Title: Gallus gallus HSDL1, Hydroxysteroid dehydrogenase-like protein 1 [Q5ZJG8]

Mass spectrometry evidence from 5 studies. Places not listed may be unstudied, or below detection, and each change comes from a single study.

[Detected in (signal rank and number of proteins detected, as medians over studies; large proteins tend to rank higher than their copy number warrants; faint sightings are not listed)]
liver — rank 2700 of 5300 (1 study)
brain — rank 3800 of 6300 (1 study)
DT40 cells — rank 4300 of 6100 (1 study)

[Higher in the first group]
day 15 vs day 1 of chondrogenic culture, in chondrogenic micromass cultures from chicken embryonic limb bud chondroprogenitor cells: 2.5x (n=3)
day 6 vs day 1 of chondrogenic culture, in chondrogenic micromass cultures from chicken embryonic limb bud chondroprogenitor cells: 2x (n=3)

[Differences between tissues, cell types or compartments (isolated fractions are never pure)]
migrasomes (trypsin) vs cell body, in Gallus gallus embryo cells: 2.1x higher (n=2)